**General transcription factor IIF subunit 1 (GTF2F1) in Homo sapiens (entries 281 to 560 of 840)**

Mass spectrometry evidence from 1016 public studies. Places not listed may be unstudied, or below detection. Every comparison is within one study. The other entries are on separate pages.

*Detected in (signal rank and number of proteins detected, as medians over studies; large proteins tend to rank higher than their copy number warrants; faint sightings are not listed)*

* activated CD4+ T cells; #1600 of 3400 (1 study)
* Kasumi-1 cells; #1800 of 4500 (3 studies, 1200 to 2100)
* WPMY-1 cells; #1500 of 3100 (1 study)
* THP-1 cells; #1900 of 5000 (16 studies, middle half 1400 to 2300)
* JHOC-5 cells; #2300 of 6900 (2 studies, 2100 to 2400)
* AsPC-1 cells; #1700 of 4000 (3 studies, 1400 to 2000)
* HMy2.C1R cells; #2400 of 7700 (1 study)
* KM12SM cells; #2200 of 6700 (1 study)
* mobilized peripheral blood CD34+ cells; #2500 of 8300 (1 study)
* leukemic stem/progenitor cells; #2400 of 7800 (1 study)
* T2 cells; #1900 of 4700 (1 study)
* fibroblasts (Homo sapiens with human cytomegalovirus); #2200 of 6600 (1 study)
* A673 cells; #2100 of 5900 (2 studies, 1600 to 2600)
* SKM-1 cells; #2200 of 6000 (1 study)
* lymphoblastoid cells; #1700 of 3600 (2 studies, 1600 to 1700)
* cancer-associated fibroblasts; #2300 of 6700 (2 studies, 2100 to 2400)
* NCI-H1975 cells; #2100 of 5500 (2 studies, 1700 to 2400)
* U2OS cells; #2200 of 5900 (16 studies, middle half 1800 to 2400)
* SK-N-BE(2) cells; #2300 of 6600 (2 studies, 2200 to 2400)
* UM-UC-3 cells; #1800 of 4100 (2 studies, 1300 to 2300)
* aortic smooth muscle cells; #2000 of 5300 (1 study)
* A431/CCKBR cells; #1700 of 3500 (1 study)
* skin organoid epidermis; #2400 of 7100 (1 study)
* SW480 and SW620 cells; #1700 of 3700 (1 study)
* endothelial cells; #1900 of 4300 (1 study)
* bone marrow mesenchymal stem cells; #2400 of 7100 (1 study)
* SIG-M5 cells; #2200 of 5800 (1 study)
* trophoblast stem cells; #2100 of 5200 (2 studies, 2000 to 2200)
* MV4-11 cells; #2300 of 6300 (6 studies, 1400 to 3300)
* proximal tubular epithelial cells; #2300 of 6400 (1 study)
* iPSC-derived midbrain progenitor cells; #2300 of 6700 (1 study)
* A549 cells (Homo sapiens with Severe acute respiratory syndrome coronavirus 2); #1900 of 4500 (3 studies, 1800 to 2400)
* glioblastoma cells; #2400 of 6800 (4 studies, 1400 to 4100)
* LM3 cells; #2100 of 5300 (1 study)
* EOL-1 cells; #2200 of 5900 (1 study)
* iPSC-derived macrophages; #2400 of 7200 (2 studies, 1600 to 3300)
* TT cells; #2600 of 8100 (1 study)
* cultured breast cell line; #2400 of 6900 (1 study)
* ML-2 cells; #2200 of 5800 (1 study)
* H226 cells; #1600 of 3100 (1 study)
* pancreatic tumor; #2600 of 8200 (2 studies, 1800 to 3500)
* H4 neuroglioma cells; #1700 of 3500 (1 study)
* MKN45 cells; #1400 of 2400 (1 study)
* iPSC-derived cardiomyocytes; #2300 of 6200 (5 studies, 2000 to 2700)
* fibroblasts (Homo sapiens with Murine respirovirus); #2500 of 7300 (1 study)
* KURAMOCHI cells; #2100 of 5100 (1 study)
* skin fibroblasts; #1900 of 4500 (6 studies, 1300 to 3100)
* OE33 cells; #2000 of 4600 (2 studies, 1500 to 2400)
* luminal progenitor cells; #2200 of 5800 (1 study)
* Huh7 cells (Homo sapiens with Severe acute respiratory syndrome coronavirus 2); #2200 of 5900 (2 studies, 1700 to 2800)
* SUIT-2.028 cells; #1200 of 1700 (1 study)
* BE(2)-C cells; #2200 of 5400 (2 studies, 1700 to 2600)
* SD-1 cells; #2200 of 5700 (1 study)
* THP-1 cells (Homo sapiens with Semliki Forest virus); #2000 of 4900 (1 study)
* podocytes; #1600 of 2900 (1 study)
* MCF10A cells; #2200 of 5600 (9 studies, middle half 1700 to 2300)
* lung adenocarcinoma cells; #2500 of 7100 (2 studies, 990 to 3900)
* ACH-3P cells; #1500 of 2600 (1 study)
* mesangial cells; #2400 of 6800 (1 study)
* RMG-1 cells; #1500 of 2500 (1 study)
* OCI-Ly1 cells; #2600 of 7900 (1 study)
* NCI-H23 cells; #2300 of 6100 (2 studies, 2000 to 2600)
* Merkel cell carcinoma xenograft tumor (Homo sapiens with Mus musculus); #3000 of 11000 (1 study)
* cerebral organoids; #2200 of 5700 (8 studies, middle half 1200 to 2400)
* NCI-H838 cells; #1700 of 3100 (1 study)
* astrocytes; #2000 of 4800 (2 studies, 1800 to 2300)
* HPAC cells; #2300 of 6100 (1 study)
* induced neurons; #2400 of 6700 (4 studies, 2200 to 3500)
* cultured cancer cells; #2700 of 8300 (1 study)
* MIA PaCa-2 cells; #2200 of 5600 (10 studies, middle half 1400 to 2600)
* urothelial cells; #2600 of 7500 (1 study)
* MCF-7 cells; #2200 of 5600 (24 studies, middle half 1900 to 2600)
* SW48 cells; #1700 of 3400 (1 study)
* T24 cells; #2000 of 4400 (4 studies, 460 to 2500)
* GAMG cells; #2500 of 7000 (2 studies, 2100 to 2900)
* astrocytes (Homo sapiens with Human immunodeficiency virus 1 with Severe acute respiratory syndrome coronavirus 2); #2200 of 5600 (1 study)
* pancreatic neuroendocrine neoplasm; #2500 of 7000 (1 study)
* fibroblasts; #2500 of 7000 (4 studies, 2300 to 2800)
* EGI-1 cells; #2300 of 5800 (1 study)
* THP-1 macrophages; #2200 of 5500 (6 studies, 2000 to 3200)
* MM.1S cells; #2300 of 5600 (8 studies, middle half 1900 to 2700)
* SK-N-BE(2) cells (Homo sapiens with Human alphaherpesvirus 3); #2300 of 5600 (1 study)
* C1R cells; #1400 of 2200 (1 study)
* patient-derived glioblastoma cells; #1900 of 4100 (1 study)
* astrocytes (Homo sapiens with Severe acute respiratory syndrome coronavirus 2); #2300 of 5600 (1 study)
* 451Lu cells; #1900 of 4000 (1 study)
* H1688 cells; #1400 of 2200 (1 study)
* HPAF-II cells; #2100 of 4900 (1 study)
* NCI-H2030 cells; #2300 of 5600 (2 studies, 1800 to 2700)
* DKFZ-BT66 cells; #2300 of 5700 (1 study)
* HK-2 cells (Homo sapiens with Severe acute respiratory syndrome coronavirus 2); #2000 of 4300 (1 study)
* CD4+ T cells; #2700 of 7700 (2 studies, 990 to 4300)
* HPNE cells; #2100 of 4900 (1 study)
* medulloblastoma; #2700 of 7700 (2 studies, 2500 to 2800)
* induced hepatocytes; #2300 of 5900 (1 study)
* urothelial cells (Homo sapiens with BK polyomavirus); #2600 of 7500 (1 study)
* gingival fibroblasts (Homo sapiens with Human alphaherpesvirus 1); #2200 of 5200 (1 study)
* lung; #2900 of 8800 (3 studies, 2100 to 4200)
* LS1034 cells; #2700 of 7900 (1 study)
* iPSC-derived astrocytes (Homo sapiens with JC polyomavirus); #2700 of 7600 (1 study)
* pericytes; #2500 of 6500 (1 study)
* peripheral blood leukemia cells; #2300 of 5600 (3 studies, 1600 to 2500)
* OMM2.3 cells; #1800 of 3300 (1 study)
* 92-1 cells; #1700 of 2900 (1 study)
* NCI-H660 cells; #3000 of 9500 (1 study)
* brain endothelial cells; #2800 of 8500 (1 study)
* AGS cells; #2200 of 5300 (3 studies, 1600 to 2300)
* iPSC-derived cortical neurons; #2300 of 5500 (2 studies, 1900 to 2600)
* liver sinusoidal endothelial cells; #2500 of 6800 (1 study)
* MelJuSo cells; #2200 of 5000 (2 studies, 2100 to 2300)
* MDA-MB-468 cells; #2500 of 6700 (3 studies, 2200 to 2600)
* NCI-H1568 cells; #2600 of 7200 (1 study)
* 293T cells; #2300 of 5400 (2 studies, 2100 to 2400)
* HUVEC; #2500 of 6300 (6 studies, 1100 to 2900)
* Huh-7 Lunet cells; #1600 of 2700 (1 study)
* RS4;11 cells; #2400 of 5800 (1 study)
* pancreas; #2000 of 4100 (2 studies, 970 to 3000)
* C3A cells; #1800 of 3400 (1 study)
* brain organoids (Homo sapiens with Oropouche virus); #2300 of 5200 (1 study)
* Expi293F cells; #1800 of 3400 (1 study)
* kidney endothelial cells; #2900 of 8500 (1 study)
* bronchial epithelial cells; #1900 of 3700 (3 studies, 870 to 2800)
* HMEC-1 cells; #1800 of 3300 (1 study)
* H1975 cells; #1700 of 3000 (1 study)
* HFFF2 cells (Homo sapiens with Human betaherpesvirus 5); #2600 of 6800 (1 study)
* melanoma; #2700 of 7300 (3 studies, 1000 to 3700)
* 786-O cells; #1500 of 2200 (1 study)
* neuroblastoma cells; #1600 of 2700 (2 studies, 940 to 2300)
* PNT1A cells; #2300 of 5300 (1 study)
* iPSC-derived microglia; #2600 of 6700 (2 studies, 2500 to 2700)
* NB4 cells; #2200 of 4900 (2 studies, 1900 to 2500)
* SiHa cells (Homo sapiens with Human papillomavirus type 16); #2000 of 3900 (1 study)
* BT-474 cells; #2400 of 5800 (4 studies, 1400 to 2900)
* iPSC-derived cardiomyocyte differentiation culture; #2100 of 4400 (1 study)
* medulloblastoma tumor; #2900 of 8300 (1 study)
* ACHN cells; #1900 of 3400 (1 study)
* Ewing sarcoma cells; #2700 of 7300 (1 study)
* Huh7 xenograft tumor (Homo sapiens with Mus musculus); #2100 of 4400 (1 study)
* NIH:OVCAR-3 cells; #2300 of 4900 (1 study)
* T47D cells; #2400 of 5600 (5 studies, 1400 to 2700)
* Calu-3 cells; #2800 of 7400 (2 studies, 2300 to 3200)
* MCF7-TR cells; #1800 of 3100 (1 study)
* iPSC-derived dopaminergic neurons; #3000 of 8800 (1 study)
* MEL202 R625G-DEG cells; #2900 of 7900 (1 study)
* neural stem cell spheroids; #1700 of 2600 (1 study)
* H4 cells; #2300 of 5100 (1 study)
* HCCLM3 cells; #2500 of 5800 (1 study)
* SeAx cells; #1900 of 3500 (1 study)
* dermal fibroblasts; #2500 of 5800 (6 studies, 1300 to 3300)
* induced regulatory T cells; #1900 of 3500 (1 study)
* urothelial tumor cells; #2000 of 3700 (1 study)
* naive T cells; #2400 of 5400 (1 study)
* Mono-Mac-6 cells; #2500 of 6000 (1 study)
* RPE1 cells; #2000 of 3800 (4 studies, 1700 to 3500)
* oral squamous cell carcinoma; #2200 of 4600 (1 study)
* MCF7 and T47D cells; #2800 of 7400 (1 study)
* microglia; #2800 of 7200 (1 study)
* H441 cells; #2900 of 7700 (2 studies, 2500 to 3300)
* prostate tumor orthograft (Homo sapiens with Mus musculus); #1700 of 2700 (1 study)
* brainstem organoids; #1800 of 3000 (1 study)
* stem cell-derived cardiomyocyte aggregates; #2100 of 4000 (1 study)
* brain microvascular endothelial cells; #2300 of 4900 (5 studies, 1700 to 2700)
* Caco-2 cells; #2400 of 5200 (5 studies, 930 to 2900)
* ME-1 cells; #2500 of 5800 (1 study)
* AML cells; #2600 of 5800 (4 studies, 1700 to 4000)
* Huh7 cells (Homo sapiens with SARS coronavirus); #2700 of 6500 (1 study)
* osteoblasts; #2800 of 7100 (1 study)
* HBEC3-KT cells; #2300 of 4600 (1 study)
* colorectal adenoma; #2400 of 5200 (2 studies, 2000 to 2900)
* aortic endothelial cells; #2600 of 6100 (2 studies, 2400 to 2800)
* articular chondrocytes; #2900 of 7200 (1 study)
* SK-HEP-1 cells; #2000 of 3600 (1 study)
* BxPC-3 cells; #2000 of 3400 (2 studies, 1900 to 2000)
* KM12C cells; #2800 of 6800 (1 study)
* LN-229 cells; #1800 of 2900 (1 study)
* bone marrow mesenchymal progenitor cells; #2000 of 3500 (1 study)
* LNCaP AI cells; #2800 of 6700 (1 study)
* metastatic pancreatic ductal adenocarcinoma tumor; #2800 of 7000 (1 study)
* RD cells; #3000 of 7700 (2 studies)
* T cells; #2300 of 4400 (5 studies, 1000 to 2800)
* OE19 cells; #1900 of 3200 (1 study)
* cortical organoids; #2400 of 4900 (4 studies, 1700 to 2700)
* SCC13 cells; #2300 of 4400 (1 study)
* lung endothelial cells; #3200 of 8500 (1 study)
* myotubes; #2400 of 4800 (1 study)
* VCaP cells; #2900 of 7100 (1 study)
* granulosa cells; #2500 of 5200 (2 studies, 2300 to 2700)
* NCI-H1650 cells; #2000 of 3300 (1 study)
* HepAD38 cells; #2300 of 4400 (1 study)
* ovarian tumor; #3000 of 7300 (3 studies, 2900 to 4700)
* CD4+ CAR-T cells; #2500 of 5100 (1 study)
* 143B cells; #2300 of 4500 (1 study)
* hESC-derived organoids; #3000 of 7200 (1 study)
* HCC1937 cells; #2200 of 4100 (1 study)
* dermal lymphatic endothelial cells; #2400 of 4600 (1 study)
* HFFF-TERT fibroblasts (Homo sapiens with human cytomegalovirus); #2700 of 5800 (1 study)
* adipose-derived stem cells; #2000 of 3100 (1 study)
* H1792 cells; #1900 of 2900 (1 study)
* skin; #2500 of 5000 (2 studies, 1800 to 3100)
* pancreatic duct-like organoids; #2500 of 5200 (2 studies, 2200 to 2900)
* A549-ACE2 cells (Homo sapiens with Severe acute respiratory syndrome-related coronavirus); #2700 of 5700 (1 study)
* intrahepatic cholangiocarcinoma cell lines; #1800 of 2700 (1 study)
* UPMD2 cells; #2000 of 3200 (1 study)
* CHLA-266 cells; #1900 of 2700 (1 study)
* CD4+CCR6+ T cells; #2500 of 5000 (1 study)
* HFF-1 cells (Homo sapiens with Human betaherpesvirus 5); #2600 of 5100 (1 study)
* cardiac endothelial cells; #3300 of 8400 (1 study)
* iPSC-derived cardiac cells; #3000 of 6800 (1 study)
* iPSC-derived astrocytes; #3000 of 6900 (2 studies, 2100 to 3900)
* SET-2 cells; #2800 of 5900 (1 study)
* HD-MB03 cells; #2400 of 4300 (2 studies, 2300 to 2500)
* peripheral blood mononuclear cells; #2800 of 6100 (4 studies, 2300 to 3900)
* RCC4 cells; #2900 of 6300 (1 study)
* OV81.2 cells; #3100 of 7200 (1 study)
* Burkitt lymphoma tumor; #2500 of 4900 (1 study)
* HSB-2 cells; #2100 of 3300 (1 study)
* Ishikawa cells; #2700 of 5400 (2 studies, 2300 to 3100)
* differentiated neural progenitor cells; #2800 of 5900 (1 study)
* kidney organoids; #2300 of 3800 (2 studies, 1800 to 2800)
* liver endothelial cells; #3400 of 8400 (1 study)
* Hs 578T cells; #2700 of 5600 (2 studies, 2000 to 3500)
* limbal epithelial stem cells; #2300 of 4100 (1 study)
* K029A cells; #3000 of 6600 (1 study)
* HGEK-16 gingival keratinocytes (Homo sapiens with Aggregatibacter aphrophilus with Aggregatibacter actinomycetemcomitans); #2100 of 3300 (1 study)
* bronchial epithelial cells (Homo sapiens with Severe acute respiratory syndrome-related coronavirus); #2700 of 5400 (1 study)
* Capan-2 cells; #2600 of 4900 (1 study)
* endothelial colony forming cells; #3400 of 8300 (1 study)
* brain; #2900 of 6300 (1 study)
* memory T cells; #2800 of 5500 (1 study)
* coronary artery endothelial cells; #2500 of 4700 (3 studies, 1700 to 2900)
* colon; #2800 of 5800 (2 studies, 2700 to 3000)
* MM6 cells; #2900 of 5900 (1 study)
* blood outgrowth endothelial cells; #3400 of 8300 (1 study)
* N/TERT keratinocytes; #2500 of 4700 (1 study)
* valve interstitial cells; #3200 of 7600 (1 study)
* frontal lobe; #2000 of 3000 (1 study)
* bronchial epithelial cells (Homo sapiens with Severe acute respiratory syndrome coronavirus 2); #2700 of 5400 (1 study)
* SCaBER cells; #2800 of 5400 (1 study)
* lung tumor; #3000 of 6600 (3 studies, 2400 to 3500)
* AML blasts; #2900 of 5800 (2 studies, 1800 to 3900)
* hepatic stellate cells; #3000 of 6400 (1 study)
* bone marrow plasma cells; #2700 of 4900 (2 studies, 2500 to 2800)
* HFFF2 cells; #3100 of 6700 (1 study)
* BT40 cells; #2600 of 4600 (1 study)
* IMR-32 cells; #2200 of 3200 (1 study)
* KGN cells; #2500 of 4200 (2 studies, 2300 to 2800)
* midbrain organoids; #2600 of 4400 (2 studies, 1300 to 3800)
* intestinal epithelial cell monolayers; #2900 of 5500 (1 study)
* intermediate monocytes; #2500 of 4100 (1 study)
* lung microvascular endothelial cells; #2600 of 4600 (1 study)
* stem cell-derived cerebral organoids; #2900 of 5600 (1 study)
* HSMM-C3 cells; #2500 of 4100 (1 study)
* A549-hACE2 cells (Homo sapiens with Severe acute respiratory syndrome coronavirus 2); #3200 of 6700 (1 study)
* OVCAR-3 cells; #3600 of 8700 (2 studies, 2800 to 4400)
* A549-hACE2 cells; #3200 of 6700 (1 study)
* pelvis; #2900 of 5400 (1 study)
* iPSC-derived myoblasts; #3000 of 5700 (1 study)
* CaOV3 cells; #2800 of 5000 (1 study)
* breast tumor; #2700 of 4700 (4 studies, 1500 to 3800)
* meibomian gland carcinoma cells; #2400 of 3800 (1 study)
* LGG275 astrocytoma cells; #2900 of 5300 (1 study)
* QH cells; #2400 of 3500 (1 study)
* exocrine pancreas parenchyma; #3100 of 5900 (1 study)
* patient-derived tumoroids; #3300 of 6600 (1 study)
* OVSAHO cells; #2800 of 5000 (1 study)
* liver; #3200 of 6200 (4 studies, 2700 to 5100)
* organotypic epidermis; #3300 of 6700 (1 study)
* OCI-AML3 cells; #2700 of 4300 (3 studies, 1600 to 3300)
* pancreatic stroma; #3000 of 5300 (1 study)
* MDA-MB-415 cells; #2600 of 4000 (1 study)
* head and neck squamous cell carcinoma tumor; #3900 of 9200 (1 study)
* urothelial tumoroids; #2500 of 3800 (1 study)
* monocyte-derived macrophages; #3100 of 5700 (6 studies, 2300 to 3600)
* A549 cells (Homo sapiens with Influenza B virus); #3000 of 5300 (1 study)
* jejunal enteroids; #3400 of 6700 (1 study)
* HK-2 cells; #2800 of 4600 (2 studies, 2500 to 3100)
* skin tumor; #3300 of 6500 (1 study)
* iPSC-derived midbrain dopaminergic neurons; #3400 of 6800 (2 studies, 2900 to 4000)
* enteroids; #3300 of 6300 (1 study)
* colon goblet cells; #3500 of 6800 (1 study)